== HOXC6 – Homeobox protein Hox-C6, Homo sapiens [P09630] ==

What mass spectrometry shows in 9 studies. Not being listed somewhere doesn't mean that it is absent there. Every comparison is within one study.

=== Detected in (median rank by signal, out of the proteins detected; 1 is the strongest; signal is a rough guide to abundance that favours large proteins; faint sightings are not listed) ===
- Merkel cell carcinoma xenograft tumor (Homo sapiens with Mus musculus): rank 2500 of 11000 (1 study)
- KCNR cells: rank 3400 of 8700 (1 study)
- A2780 cells: rank 3300 of 7300 (1 study)
- Mast97 cells: rank 4800 of 8700 (1 study)
- MAST109 cells: rank 4900 of 8700 (1 study)
- cancer cell lines: rank 4900 of 7300 (1 study)

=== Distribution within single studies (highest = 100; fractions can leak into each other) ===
- BT-549 cells 100, HCC1937 cells 53, HCC2157 cells 46, SUM185PE cells 45, down to HCC1599 cells 25

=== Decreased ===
- doxycycline-induced SPG7 E409Q vs uninduced (DMSO) [human HEK cells with inducible His-tagged SPG7]: 1.7× (n=5)
- 10 µM TBBPA vs DMSO (8 days) [in vitro differentiated human SGBS adipocytes]: quantified only in DMSO 8 days (n=4)
- 10 µM TCBPA vs DMSO (8 days) [in vitro differentiated human SGBS adipocytes]: quantified only in DMSO 8 days (n=4)
- MPP8 knockout vs non-targeting control [human SK-N-BE2 neuroblastoma cells expressing Cas9]: quantified only in NTC control (n=3)

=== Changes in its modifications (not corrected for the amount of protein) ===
- K221 acetylation (P09630): catalytically inactive HDAC2 transgene vs wild type [human HAP1 cells]: 2.9× higher (n=3)
- K221 acetylation (P09630): HDAC3 knockout with catalytically inactive HDAC3 vs wild type [human HAP1 cells]: 4.7× higher (n=3)